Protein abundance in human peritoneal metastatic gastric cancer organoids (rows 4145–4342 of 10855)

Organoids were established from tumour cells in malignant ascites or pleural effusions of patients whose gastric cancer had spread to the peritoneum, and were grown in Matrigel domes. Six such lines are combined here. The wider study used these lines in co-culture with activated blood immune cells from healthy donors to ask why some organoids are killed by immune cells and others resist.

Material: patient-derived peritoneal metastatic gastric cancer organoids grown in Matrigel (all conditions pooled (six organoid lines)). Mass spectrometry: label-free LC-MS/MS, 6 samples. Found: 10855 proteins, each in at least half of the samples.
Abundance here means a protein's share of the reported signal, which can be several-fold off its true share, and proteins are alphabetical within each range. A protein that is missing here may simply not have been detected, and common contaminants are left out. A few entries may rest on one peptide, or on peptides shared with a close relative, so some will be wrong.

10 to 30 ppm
ACAD8 – Isobutyryl-CoA dehydrogenase, mitochondrial
ACOT1 – Acyl-coenzyme A thioesterase 1
ADGRE5 – Adhesion G protein-coupled receptor E5
AGPAT1 – 1-acyl-sn-glycerol-3-phosphate acyltransferase alpha
ALCAM – CD166 antigen
ALDH1L2 – Mitochondrial 10-formyltetrahydrofolate dehydrogenase
ALG3 – Dol-P-Man:Man(5)GlcNAc(2)-PP-Dol alpha-1,3-mannosyltransferase
ALG6 – Dolichyl pyrophosphate Man9GlcNAc2 alpha-1,3-glucosyltransferase
ANTXR2 – Anthrax toxin receptor 2
APIP – Methylthioribulose-1-phosphate dehydratase
APPL1 – DCC-interacting protein 13-alpha
ARAP1 – Arf-GAP with Rho-GAP domain, ANK repeat and PH domain-containing protein 1
ARHGEF10L – Rho guanine nucleotide exchange factor 10-like protein
ARPIN – Arpin
ATP11A – Phospholipid-transporting ATPase IH
B3GALT5 – Beta-1,3-galactosyltransferase 5
BAG3 – BAG family molecular chaperone regulator 3
BCL2L13 – Bcl-2-like protein 13
BLTP3A – Bridge-like lipid transfer protein family member 3A
BST2 – Bone marrow stromal antigen 2
BTAF1 – TATA-binding protein-associated factor 172
CBX8 – Chromobox protein homolog 8
CCDC25 – Coiled-coil domain-containing protein 25
CCNA2 – Cyclin-A2
CCNB1 – G2/mitotic-specific cyclin-B1
CCZ1/CCZ1B – Vacuolar fusion protein CCZ1 homolog
CDC16 – Cell division cycle protein 16 homolog
CDK5RAP1 – Mitochondrial tRNA methylthiotransferase CDK5RAP1
CDR2L – Cerebellar degeneration-related protein 2-like
CHMP7 – Charged multivesicular body protein 7
CHPF2 – Chondroitin sulfate glucuronyltransferase
CNOT9 – CCR4-NOT transcription complex subunit 9
CNPY4 – Protein canopy homolog 4
COG8 – Conserved oligomeric Golgi complex subunit 8
COX7B – Cytochrome c oxidase subunit 7B, mitochondrial
CROCC – Rootletin
CTHRC1 – Collagen triple helix repeat-containing protein 1
CTSS – Cathepsin S
DAG1 – Dystroglycan 1
DAGLB – Diacylglycerol lipase-beta
DBR1 – Lariat debranching enzyme
DDX10 – Probable ATP-dependent RNA helicase DDX10
DDX28 – Probable ATP-dependent RNA helicase DDX28
DGUOK – Deoxyguanosine kinase, mitochondrial
DIMT1 – Dimethyladenosine transferase
DNAJC16 – DnaJ homolog subfamily C member 16
DNASE1L1 – Deoxyribonuclease-1-like 1
DSG3 – Desmoglein-3
ECE1 – Endothelin-converting enzyme 1
EED – Polycomb protein EED
EFNB1 – Ephrin-B1
EMC10 – ER membrane protein complex subunit 10
EP400 – E1A-binding protein p400
EPB41 – Protein 4.1
ERCC3 – General transcription and DNA repair factor IIH helicase/translocase subunit XPB
EVI5 – Ecotropic viral integration site 5 protein homolog
FAM114A2 – Protein FAM114A2
FARP2 – FERM, ARHGEF and pleckstrin domain-containing protein 2
FBXO22 – F-box only protein 22
FKBP5 – Peptidyl-prolyl cis-trans isomerase FKBP5
FNDC3B – Fibronectin type III domain-containing protein 3B
FOXK2 – Forkhead box protein K2
GABARAP – Gamma-aminobutyric acid receptor-associated protein
GABARAPL2 – Gamma-aminobutyric acid receptor-associated protein-like 2
GABBR1 – Gamma-aminobutyric acid type B receptor subunit 1
GALNT6 – Polypeptide N-acetylgalactosaminyltransferase 6
GGPS1 – Geranylgeranyl pyrophosphate synthase
GLS2 – Glutaminase liver isoform, mitochondrial
GRB7 – Growth factor receptor-bound protein 7
HDAC3 – Histone deacetylase 3
HEXIM1 – Protein HEXIM1
HIGD2A – HIG1 domain family member 2A, mitochondrial
HINT3 – Adenosine 5'-monophosphoramidase HINT3
HSD17B7 – 3-keto-steroid reductase/17-beta-hydroxysteroid dehydrogenase 7
HSD17B8 – (3R)-3-hydroxyacyl-CoA dehydrogenase
HYPK – Huntingtin-interacting protein K
IGSF8 – Immunoglobulin superfamily member 8
IMPA2 – Inositol monophosphatase 2
INTS10 – Integrator complex subunit 10
INTS13 – Integrator complex subunit 13
INTS9 – Integrator complex subunit 9
INVS – Inversin
KBTBD11 – Kelch repeat and BTB domain-containing protein 11
KCTD10 – BTB/POZ domain-containing adapter for CUL3-mediated RhoA degradation protein 3
KNOP1 – Lysine-rich nucleolar protein 1
LDAF1 – Lipid droplet assembly factor 1
LDHD – Probable D-lactate dehydrogenase, mitochondrial
LIMD1 – LIM domain-containing protein 1
LRIG1 – Leucine-rich repeats and immunoglobulin-like domains protein 1
LTV1 – Protein LTV1 homolog
MANBA – Beta-mannosidase
MAPT – Microtubule-associated protein tau
MGLL – Monoglyceride lipase
MMAA – Methylmalonic aciduria type A protein, mitochondrial
MPG – DNA-3-methyladenine glycosylase
MPHOSPH8 – M-phase phosphoprotein 8
MPI – Mannose-6-phosphate isomerase
MPRIP – Myosin phosphatase Rho-interacting protein
MYF6 – Myogenic factor 6
NBEAL2 – Neurobeachin-like protein 2
NCAPG – Condensin complex subunit 3
NCAPG2 – Condensin-2 complex subunit G2
NEK7 – Serine/threonine-protein kinase Nek7
NGDN – Neuroguidin
NINL – Ninein-like protein
NOL4L – Nucleolar protein 4-like
NRF1 – Nuclear respiratory factor 1
NT5DC3 – 5'-nucleotidase domain-containing protein 3
NUDT2 – Bis(5'-nucleosyl)-tetraphosphatase [asymmetrical]
NXN – Nucleoredoxin
ORC2 – Origin recognition complex subunit 2
P2RX4 – P2X purinoceptor 4
PATL1 – Protein PAT1 homolog 1
PCDH1 – Protocadherin-1
PCYOX1L – Prenylcysteine oxidase 1-like
PDK3 – [Pyruvate dehydrogenase (acetyl-transferring)] kinase isozyme 3, mitochondrial
PGGT1B – Geranylgeranyl transferase type-1 subunit beta
PHC2 – Polyhomeotic-like protein 2
PHLDA1 – Pleckstrin homology-like domain family A member 1
PIGO – GPI ethanolamine phosphate transferase 3, catalytic subunit
PIGU – GPI-anchor transamidase component PIGU
PINX1 – PIN2/TERF1-interacting telomerase inhibitor 1
PIP4P1 – Type 1 phosphatidylinositol 4,5-bisphosphate 4-phosphatase
PLCG1 – 1-phosphatidylinositol 4,5-bisphosphate phosphodiesterase gamma-1
PLD1 – Phospholipase D1
PLEK2 – Pleckstrin-2
PLEKHA7 – Pleckstrin homology domain-containing family A member 7
PLEKHF2 – Pleckstrin homology domain-containing family F member 2
PLPP6 – Polyisoprenoid diphosphate/phosphate phosphohydrolase PLPP6
PLTP – Phospholipid transfer protein
PMS1 – PMS1 protein homolog 1
POLA1 – DNA polymerase alpha catalytic subunit
POLA2 – DNA polymerase alpha subunit B
POLR2I – DNA-directed RNA polymerase II subunit RPB9
POLR3A – DNA-directed RNA polymerase III subunit RPC1
PRDM10 – PR domain zinc finger protein 10
PRIM1 – DNA primase small subunit
PRORP – Mitochondrial ribonuclease P catalytic subunit
PSD3 – PH and SEC7 domain-containing protein 3
PSMB10 – Proteasome subunit beta type-10
PTGES – Prostaglandin E synthase
RAB23 – Ras-related protein Rab-23
RAB27A – Ras-related protein Rab-27A
RB1 – Retinoblastoma-associated protein
RBFA – Putative ribosome-binding factor A, mitochondrial
RBIS – Ribosomal biogenesis factor
RBM33 – RNA-binding protein 33
RBM7 – RNA-binding protein 7
RBMXL2 – RNA-binding motif protein, X-linked-like-2
RHPN2 – Rhophilin-2
RPL26L1 – Ribosomal protein uL24-like
RPRD1A – Regulation of nuclear pre-mRNA domain-containing protein 1A
SAAL1 – Protein SAAL1
SCAF11 – Protein SCAF11
SERPING1 – Plasma protease C1 inhibitor
SETDB1 – Histone-lysine N-methyltransferase SETDB1
SFSWAP – Splicing factor, suppressor of white-apricot homolog
SFXN4 – Sideroflexin-4
SLC26A11 – Sodium-independent sulfate anion transporter
SLC27A1 – Long-chain fatty acid transport protein 1
SLC31A1 – High affinity copper uptake protein 1
SLC35E1 – Solute carrier family 35 member E1
SLC38A1 – Sodium-coupled neutral amino acid symporter 1
SMIM20 – Small integral membrane protein 20
SPG21 – Maspardin
SPTY2D1 – Protein SPT2 homolog
SSH3 – Protein phosphatase Slingshot homolog 3
STAG1 – Cohesin subunit SA-1
STX16 – Syntaxin-16
TEX2 – Testis-expressed protein 2
TFCP2 – Alpha-globin transcription factor CP2
TMEM126B – Complex I assembly factor TMEM126B, mitochondrial
TMEM177 – Transmembrane protein 177
TMLHE – Trimethyllysine dioxygenase, mitochondrial
TMOD2 – Tropomodulin-2
TOM1L1 – TOM1-like protein 1
TOX4 – TOX high mobility group box family member 4
TRIM14 – Tripartite motif-containing protein 14
TRIM16 – Tripartite motif-containing protein 16
TRIM26 – Tripartite motif-containing protein 26
TRIOBP – TRIO and F-actin-binding protein
TRIP13 – Pachytene checkpoint protein 2 homolog
TRMT61A – tRNA (adenine(58)-N(1))-methyltransferase catalytic subunit TRMT61A
TUBGCP4 – Gamma-tubulin complex component 4
UBA52 – Ubiquitin-ribosomal protein eL40 fusion protein
UBE3C – Ubiquitin-protein ligase E3C
UBIAD1 – UbiA prenyltransferase domain-containing protein 1
VPS16 – Vacuolar protein sorting-associated protein 16 homolog
VPS26B – Vacuolar protein sorting-associated protein 26B
VPS36 – Vacuolar protein-sorting-associated protein 36
VPS51 – Vacuolar protein sorting-associated protein 51 homolog
WASH2P/WASH3P – WAS protein family homolog 2
WDR44 – WD repeat-containing protein 44
YAP1 – Transcriptional coactivator YAP1
YTHDC2 – 3'-5' RNA helicase YTHDC2
ZFP36L2 – mRNA decay activator protein ZFP36L2
ZMYND8 – MYND-type zinc finger-containing chromatin reader ZMYND8
ZPR1 – Zinc finger protein ZPR1